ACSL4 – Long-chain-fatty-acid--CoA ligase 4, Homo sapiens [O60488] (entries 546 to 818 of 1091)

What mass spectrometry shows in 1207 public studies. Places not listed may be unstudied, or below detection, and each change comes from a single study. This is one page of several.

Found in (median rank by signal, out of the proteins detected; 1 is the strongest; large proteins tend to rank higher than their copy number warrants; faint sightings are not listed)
  brain organoids (Homo sapiens with Oropouche virus); #2200 of 5200 (1 study)
  intracellular in epithelial cells (Pseudomonas aeruginosa with Homo sapiens); #2000 of 4200 (1 study)
  neuroblastoma cells; #1900 of 3800 (1 study)
  bone marrow leukemic blasts; #1400 of 2200 (1 study)
  myotubes; #1900 of 3700 (2 studies, 1100 to 2600)
  CA1 region of hippocampus; #2200 of 5300 (1 study)
  H1688 cells; #1400 of 2200 (1 study)
  ERα-CALUX cells; #2100 of 4700 (1 study)
  acute myeloid leukemia cells; #2000 of 4300 (1 study)
  SQ20B cells; #1700 of 3200 (1 study)
  OE19 cells; #1800 of 3200 (1 study)
  SUIT-2 cells; #1600 of 2500 (1 study)
  anterior lens capsule; #2300 of 5500 (1 study)
  synovial fibroblasts; #2400 of 6000 (1 study)
  CHME3 cells; #1900 of 3800 (1 study)
  cerebellum; #2000 of 3900 (1 study)
  pancreatic neuroendocrine neoplasm; #2600 of 7000 (1 study)
  peripheral blood leukocytes; #2000 of 4100 (1 study)
  neural progenitor cells; #2700 of 7300 (3 studies, 2200 to 2700)
  left ventricle myocardium; #1700 of 2700 (2 studies, 1500 to 1800)
  head and neck squamous cell carcinoma tumor; #3100 of 9200 (1 study)
  SK-N-BE(2)-C cells; #2200 of 4700 (1 study)
  DLD-1 cells; #2000 of 3800 (7 studies, 1300 to 2400)
  CaOV3 cells; #2300 of 5000 (1 study)
  bronchial epithelial cells (Homo sapiens with Severe acute respiratory syndrome coronavirus 2); #2400 of 5400 (1 study)
  craniopharyngioma; #2300 of 5300 (1 study)
  meibomian gland carcinoma cells; #2000 of 3800 (1 study)
  iPSC-derived cardiac cells; #2700 of 6800 (1 study)
  substantia nigra; #2300 of 5000 (2 studies, 1300 to 3300)
  lung tumor; #2200 of 4700 (5 studies, 1000 to 3700)
  H460 cells; #2300 of 4800 (2 studies, 1800 to 2700)
  mobilized peripheral blood CD34+ cells; #3000 of 8300 (1 study)
  induced regulatory T cells; #1900 of 3500 (1 study)
  H1944 cells; #1700 of 2700 (1 study)
  choroid plexus organoids; #2600 of 6300 (1 study)
  iPSC-derived midbrain progenitor cells; #2700 of 6700 (1 study)
  alveolar type 2 epithelial cells; #1700 of 2600 (1 study)
  MUTZ-3 cells; #2100 of 4200 (1 study)
  MCF-7 cells; #2800 of 6900 (10 studies, middle half 1700 to 4400)
  breast tumor; #2300 of 4600 (3 studies, 880 to 2800)
  primary hepatocytes; #2500 of 5400 (2 studies, 2300 to 2600)
  UPMD2 cells; #1900 of 3200 (1 study)
  adrenal gland; #2700 of 6300 (3 studies, 1400 to 2800)
  A673 cells; #2600 of 5900 (2 studies, 2000 to 3200)
  A549-ACE2 cells (Homo sapiens with Severe acute respiratory syndrome-related coronavirus); #2500 of 5700 (1 study)
  spleen; #1900 of 3200 (1 study)
  SaOS-2 cells; #2800 of 7000 (1 study)
  right ventricle myocardium; #1700 of 2600 (1 study)
  LNCaP cells; #2600 of 6000 (3 studies, 1900 to 3500)
  KURAMOCHI cells; #2400 of 5100 (1 study)
  skin; #2400 of 4800 (3 studies, 2200 to 3000)
  bone marrow mesenchymal stromal cells; #2600 of 5800 (1 study)
  muscle-tendon tissue; #1900 of 3000 (1 study)
  SK-N-SH cells; #2000 of 3300 (1 study)
  embryoid bodies; #3000 of 7200 (1 study)
  vertebra bone marrow; #2600 of 5400 (1 study)
  hippocampus; #2400 of 4700 (2 studies, 2300 to 2600)
  colon mucosa; #2300 of 4200 (3 studies, 2100 to 3100)
  T47D cells; #2500 of 5200 (4 studies, 1600 to 3300)
  coronary artery smooth muscle cells; #2100 of 3600 (2 studies, 2000 to 2200)
  bronchial epithelial cells; #2400 of 4600 (2 studies)
  iPSC-derived astrocytes (Homo sapiens with JC polyomavirus); #3100 of 7600 (1 study)
  SU-DIPGXIII cells; #1800 of 2600 (1 study)
  carotid atherosclerotic plaque; #2400 of 4400 (1 study)
  bronchial epithelial cells (Homo sapiens with Severe acute respiratory syndrome-related coronavirus); #2600 of 5400 (1 study)
  iris; #1900 of 2800 (1 study)
  cultured adipocytes; #2800 of 6000 (1 study)
  AML blasts; #2700 of 5800 (2 studies, 2200 to 3200)
  A549-ACE2 cells (Homo sapiens with Severe acute respiratory syndrome coronavirus 2); #2700 of 5700 (3 studies, 2400 to 3200)
  retinal pigment epithelium; #3000 of 7100 (1 study)
  SK-N-SH cells (Homo sapiens with West Nile virus); #2000 of 3200 (1 study)
  SK-OV-3 cells; #2400 of 4400 (2 studies, 2200 to 2600)
  LUHMES cells; #2500 of 4700 (2 studies, 1700 to 3300)
  nasal epithelium ALI culture (Homo sapiens with Severe acute respiratory syndrome coronavirus 2); #2400 of 4300 (1 study)
  hematopoietic stem cells; #2100 of 3500 (1 study)
  perirhinal cortex; #2600 of 4900 (1 study)
  JSQ-3 cells; #2100 of 3300 (1 study)
  pelvis bone marrow; #2700 of 5500 (1 study)
  pancreatic stroma; #2700 of 5300 (1 study)
  A549-ACE2 cells; #2800 of 5700 (3 studies, 2100 to 3000)
  ABC-1 cells; #2100 of 3300 (1 study)
  nasal epithelium ALI culture; #2400 of 4300 (1 study)
  hepatocytes; #2700 of 5100 (1 study)
  urinary bladder; #2500 of 4600 (1 study)
  tonsil; #2700 of 5000 (1 study)
  heart; #2500 of 4300 (2 studies, 2200 to 2800)
  Flp-In 293 cells; #3300 of 7700 (1 study)
  D283 Med cells; #3700 of 9600 (1 study)
  QBI-293 cells; #3200 of 7000 (1 study)
  skeletal muscle; #2400 of 3900 (2 studies, 2200 to 2600)
  pancreatic islets; #2600 of 4700 (1 study)
  soleus muscle; #3000 of 5800 (1 study)
  SK-N-SH cells (Homo sapiens with Japanese encephalitis virus); #2200 of 3200 (1 study)
  A549 cells (Homo sapiens with Influenza B virus); #2900 of 5300 (1 study)
  endometrium; #2500 of 4000 (1 study)
  AML cells; #3000 of 6000 (1 study)
  temporal cortex; #2900 of 5300 (1 study)
  SKOV3-IP1 cells; #3100 of 6300 (1 study)
  Merkel cell carcinoma xenograft tumor (Homo sapiens with Mus musculus); #4100 of 11000 (1 study)
  pluripotent stem cell-derived neurons; #2500 of 4100 (1 study)
  paraganglioma; #2300 of 3500 (1 study)
  skull bone marrow; #2600 of 4300 (1 study)
  Expi293F cells; #2300 of 3400 (1 study)
  memory T cells; #3000 of 5500 (1 study)
  frontal cortex; #3000 of 5300 (2 studies, 1300 to 4600)
  entorhinal cortex; #2800 of 4800 (1 study)
  interventricular septum; #3100 of 5400 (1 study)
  CD4+CCR6+ T cells; #3000 of 5000 (1 study)
  NBL-S cells; #2600 of 3900 (1 study)
  testis; #3200 of 5700 (1 study)
  HEK293T cells (Homo sapiens with Severe acute respiratory syndrome coronavirus 2); #3100 of 5200 (1 study)
  aortic valve; #2700 of 3800 (1 study)
  Ewing sarcoma xenograft tumors (Homo sapiens with Mus musculus); #3200 of 5600 (1 study)
  naive T cells; #3200 of 5400 (1 study)
  HCT-15 cells; #3400 of 5900 (2 studies, 2900 to 3800)
  occipital artery; #2800 of 4200 (1 study)
  brainstem; #2800 of 4000 (1 study)
  mammary epithelial and breast cancer cell lines; #2900 of 4300 (1 study)
  vertebra; #3400 of 5700 (1 study)
  NIH:OVCAR-3 cells; #3200 of 4900 (1 study)
  bronchoalveolar lavage fluid; #3100 of 4600 (1 study)
  EBC-1 cells; #3800 of 7100 (1 study)
  exocrine pancreas parenchyma; #3500 of 5900 (1 study)
  cardiac organoids; #3200 of 5000 (2 studies, 2200 to 4200)
  aortic smooth muscle cells; #3300 of 5300 (1 study)
  iPSC-derived cardioids; #3100 of 4600 (1 study)
  iPSC-derived myoblasts; #3500 of 5700 (1 study)
  medulloblastoma; #4200 of 7700 (2 studies, 3600 to 4700)
  pancreas; #3800 of 6300 (2 studies, 3400 to 4200)
  lentoid bodies; #4500 of 8700 (1 study)
  A549 cells (Homo sapiens with Simian adenovirus Y25 with Severe acute respiratory syndrome coronavirus 2); #4000 of 6400 (1 study)
  transplanted colon organoids; #4300 of 6700 (1 study)
  iPSC-derived retinal pigment epithelium; #4500 of 7600 (1 study)
  hESC-derived organoids; #4400 of 7200 (1 study)
  organotypic epidermis; #4300 of 6700 (1 study)
  medulloblastoma tumor; #4800 of 8300 (1 study)
  jejunal enterocytes; #4200 of 6200 (1 study)
  colorectal adenoma; #4300 of 6300 (2 studies, 3400 to 5100)
  LNCaP AI cells; #4500 of 6700 (1 study)
  skin organoid epidermis; #4700 of 7100 (1 study)
  colon goblet cells; #4700 of 6800 (1 study)

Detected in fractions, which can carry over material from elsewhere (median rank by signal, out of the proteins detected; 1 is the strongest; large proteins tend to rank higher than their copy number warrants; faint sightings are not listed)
  THP-1 macrophages, lipid droplets; #71 of 1600 (1 study)
  fibroblasts, organelles; #180 of 6700 (1 study)
  trophectoderm stem cells, extracellular vesicles; #110 of 2300 (1 study)
  virions (Zaire ebolavirus with Homo sapiens); #130 of 3300 (1 study)
  fibroblasts, organelles (Homo sapiens with Murine respirovirus); #210 of 6700 (1 study)
  SUM159PT cells, lipid droplets; #70 of 620 (1 study)
  iPSC-derived cortical neurons, insoluble fraction; #170 of 3200 (1 study)
  PANC-1 cells, extracellular vesicles; #160 of 2500 (1 study)
  Huh7 cells, cytoplasm; #250 of 5700 (1 study)
  HepG2 cells, mitochondria; #140 of 1700 (1 study)
  HEK293T cells, REEP5-positive ER membrane vesicles; #210 of 3700 (1 study)
  MIHA cells, extracellular vesicles; #150 of 1800 (1 study)
  A549 cells, early endosomes (Homo sapiens with Influenza A virus); #330 of 7400 (1 study)
  glioblastoma cells, mitochondria-associated membranes; #340 of 7500 (1 study)
  amniotic fluid, extracellular vesicles; #270 of 4100 (2 studies, 250 to 300)
  SW480 cells, extracellular vesicles; #180 of 1600 (2 studies, 150 to 200)
  vascular smooth muscle cells, extracellular vesicles; #280 of 3900 (1 study)
  lung fibroblasts, extracellular matrix; #140 of 850 (1 study)
  trophectoderm stem cells, nanovesicles; #230 of 2100 (1 study)
  myeloma cell lines, cell surface; #150 of 850 (1 study)
  adipocytes, mitochondria; #230 of 2000 (1 study)
  PC-3 cells, extracellular vesicles; #170 of 1000 (1 study)
  endometrial tumor, extracellular vesicles; #160 of 900 (1 study)
  ARPE-19 cells, late endosomes; #260 of 2400 (1 study)
  cardiac progenitor cells, extracellular vesicles; #200 of 1300 (1 study)
  PC-3 cells, membranes; #370 of 4600 (1 study)
  red blood cells, membranes; #180 of 1100 (1 study)
  A549 cells, late endosomes (Homo sapiens with Influenza A virus); #500 of 7200 (1 study)
  fibroblasts, nucleus; #480 of 6600 (1 study)
  HEK293F cells, cytoplasm; #450 of 5700 (1 study)
  induced pluripotent stem cells, mitochondria-enriched membranes; #340 of 3300 (1 study)
  MDA-MB-231 cells, extracellular vesicles; #250 of 1800 (5 studies, 170 to 450)
  ARPE-19 cells, early endosomes; #310 of 2600 (1 study)
  PLB-985 cells, extracellular vesicles (Homo sapiens with Aspergillus fumigatus); #240 of 1500 (1 study)
  fibroblasts, nucleus (Homo sapiens with Murine respirovirus); #520 of 6600 (1 study)
  HIPEC cells, extracellular vesicles; #300 of 2200 (1 study)
  Caco-2 cells, extracellular vesicles; #260 of 1700 (1 study)
  PLB-985 cells, extracellular vesicles; #250 of 1500 (1 study)
  A3.01 cells, extracellular vesicles; #180 of 770 (1 study)
  LAPC-4 cells, extracellular vesicles; #500 of 5600 (1 study)
  pancreatic stellate cells, cell surface; #280 of 1800 (1 study)
  engineered vascular tissue, ECM-enriched extract (guanidine); #600 of 7800 (1 study)
  HCT116 cells, mitochondria; #360 of 2700 (1 study)
  engineered vascular tissue, soluble extract; #630 of 8100 (1 study)
  PANC-1 cells, cell surface; #270 of 1400 (1 study)
  HIPEC cells, extracellular vesicles (Homo sapiens with Human betaherpesvirus 5); #360 of 2300 (1 study)
  C91/PL cells, virions (Homo sapiens with Human T-lymphotropic virus 1); #350 of 2100 (1 study)
  B-ALL cell lines, cell surface; #210 of 750 (1 study)
  OVCAR-8 cells, cell surface; #280 of 1300 (1 study)
  Expi293F cells, extracellular vesicles; #420 of 2900 (1 study)
  fibroblasts, mitochondria; #380 of 2300 (1 study)
  NCCIT cells, membranes; #470 of 3400 (1 study)
  trophectoderm stem cells, cell surface; #260 of 1000 (1 study)
  MOLM-14 cells, extracellular vesicles; #450 of 2800 (1 study)
  MDA-MB-231 cells, membranes; #560 of 4300 (1 study)
  COLO 205 cells, extracellular vesicles; #400 of 2100 (1 study)
  Jurkat cells, extracellular vesicles; #560 of 4100 (2 studies, 420 to 700)
  MM.1S cells, cell surface; #480 of 2900 (1 study)
  HT-29 cells, extracellular vesicles; #440 of 2300 (1 study)
  K562 cells, mitochondria; #520 of 3100 (1 study)
  myoblasts, membranes; #520 of 3000 (1 study)
  HAP1 cells, mitochondria; #520 of 2700 (1 study)
  urine, extracellular vesicles; #390 of 1500 (1 study)
  SHEP21N cells, membranes; #580 of 3200 (1 study)
  umbilical vein endothelial cells, mitochondria; #550 of 2900 (1 study)
  HEK293F cells, microsomes; #610 of 3500 (1 study)
  HEK293 cells, mitochondria; #740 of 5200 (4 studies, 440 to 1200)
  plasma cells, cell surface; #630 of 3500 (1 study)
  MRC-5 cells, membranes; #560 of 2800 (1 study)
  SK-N-AS cells, plasma membrane; #710 of 4400 (1 study)
  MDA-MB-231 cells, nucleus; #740 of 4600 (1 study)
  AMO-1 cells, cell surface; #670 of 3300 (2 studies, 590 to 750)
  ARPE-19 cells, extracellular vesicles; #500 of 1700 (1 study)
  metastatic melanoma tissue, extracellular vesicles; #940 of 6000 (1 study)
  ascites, extracellular vesicles; #670 of 2900 (1 study)
  brain microvascular endothelial cells, extracellular vesicles; #590 of 2200 (2 studies, 420 to 770)
  U2OS cells, mitochondrial membranes; #790 of 3600 (1 study)
  fibroblasts, mitochondria-enriched membranes; #730 of 3100 (1 study)
  blood plasma, depleted of abundant proteins; #630 of 2200 (1 study)
  U2OS cells, mitochondria-enriched membranes; #840 of 3900 (1 study)
  HEK293T cells, lysosomes; #720 of 2700 (1 study)
  HCT116 cells, membranes; #860 of 3800 (1 study)
  pancreatic cancer cell lines, cell surface; #850 of 3600 (1 study)
  IMR-90 cells, insoluble fraction; #1300 of 7300 (1 study)
  HCT116 cells, nucleus; #910 of 3700 (2 studies, 710 to 1100)
  nasal epithelial cells, mucus; #950 of 4000 (1 study)
  N/TERT keratinocytes, cell surface; #810 of 2800 (1 study)
  kidney organoids, extracellular matrix; #930 of 3500 (1 study)
  KBM-7 cells, chromatin; #920 of 3200 (1 study)
  bronchial epithelial cells, mucus; #1000 of 4000 (1 study)
  SK-N-BE(2)-C cells, plasma membrane; #1100 of 4900 (1 study)
  kidney organoids, cellular fraction; #1100 of 4100 (1 study)
  Huh7 cells, nucleus; #1200 of 4200 (1 study)
  naive pluripotent stem cells, chromatin; #1300 of 5600 (1 study)
  BLaER1 cells, chromatin; #1200 of 4800 (1 study)
  HEK293T cells, microsomes; #1400 of 6400 (1 study)
  iPSC-derived cardiac fibroblast matrix, decellularized extracellular matrix; #1400 of 5700 (1 study)
  foreskin fibroblasts, cytoplasm; #1400 of 5900 (1 study)
  fibroblasts, cytosol (Homo sapiens with Murine respirovirus); #1500 of 5900 (1 study)
  fibroblasts, cytosol; #1600 of 6100 (1 study)
  angular gyrus, sarkosyl-insoluble fraction; #1800 of 7500 (1 study)

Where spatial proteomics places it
  plasma membrane; U2OS cells, CFBE41o- cells
  endoplasmic reticulum; MRC-5 cells, iNeurons
  mitochondrion; MRC-5 cells

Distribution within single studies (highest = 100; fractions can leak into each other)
  thyroid cancer cells 100, pleura cancer cell lines 78, liver cancer cell lines 76, kidney cancer cell lines 58, down to prostate cancer cell lines 17
  BT-549 cells 100, HCC1569 cells 30, HCC1954 cells 24, HCC70 cells 22, down to MCF7 cells 8
  BT-20 cells 100, SUM149PT cells 71, MDA-MB-157 cells 67, HCC38 cells 65, down to MCF7 cells 16
  BT-549 cells 100, MDA-MB-231 cells 94, HCC2157 cells 51, HCC1937 cells 28, down to MDA-MB-453 cells 18
  RKO cells 100, HT-29 cells 65, induced pluripotent stem cells 52
  embryonic stem cells 100, foreskin fibroblasts 69, embryoid bodies 48
  MOLM-13 cells 100, SET-2 cells 92, UT-7 cells 79, MV4-11 cells 79, down to SD-1 cells 25
  SK-MEL-1 cells 100, SH-4 cells 74, G-361 cells 61, SK-MEL-3 cells 43, down to A375 cells 34
  ALL-PO cells 100, SEM cells 88, COG-LL-356h cells 81, CCRF-SB cells 76, down to KARPAS-45 cells 24
  COR-L24 cells 100, SU.86.86 cells 74, KYSE-270 cells 71, TT cells 39
  foreskin fibroblasts 100, 2102Ep cells 64, embryonic stem cells 39
  MKN cells 100, HFE cells 75, NUGC cells 38
  fractions of trophectoderm stem cells: extracellular vesicles 100, nanovesicles 31, whole 11
  RPE1 cells 100, HCT116 cells 46, HEK293T cells 25, U2OS cells 24
  PLC/PRF/5 cells 100, HepG2 cells 65, Huh7 cells 65, Hep3B cells 54, down to HuH-6 cells 15
  NCI-H1975 cells 100, SK-MEL-147 cells 28, SK-MEL-2 cells 27, BLM cells 24, down to K562 cells 7
  Panc 10.05 cells 100, PANC-1 cells 64, AsPC-1 cells 44, MIA PaCa-2 cells 30, down to SW1990 cells 17
  HepG2 cells 100, GAMG cells 95, RKO cells 36, A549 cells 29, down to LNCaP cells 9
  PLC/PRF/5 cells 100, Huh7 cells 66, HepG2 cells 65, Hep3B cells 55, down to Huh-6 cells 15
  NCI-H1975 cells culture medium 100, NCI-H23 cells culture medium 22, NCI-H1437 cells culture medium 19
  ES-2 cells 100, OVSAHO cells 46, JHOC-5 cells 44, A2780 cells 27, down to NIH:OVCAR-3 cells 11
  MOLM-16 cells 100, K562 cells 37, NOMO-1 cells 19
  fractions of HEK293T cells: REEP5-positive ER membrane vesicles 100, microsomes 12, whole 3
  fractions of HEK293T cells: SEC61b-positive ER membrane vesicles 100, whole 34, microsomes 27
  fractions of MDA-MB-231 cells: motile vesicles 100, blebbisomes 92, small extracellular vesicles 72, large extracellular vesicles 25

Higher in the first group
  thalidomide-degrader-resistant vs parental [human A1847 ovarian cancer cells]: 1.6× (n=4)
  PRDX6 knockdown vs control siRNA [human A549 lung carcinoma cells]: 1.7× (n=3)
  ulcerative colitis affected area vs control [ascending colon biopsies from pediatric patients]: 2.2× (n=30)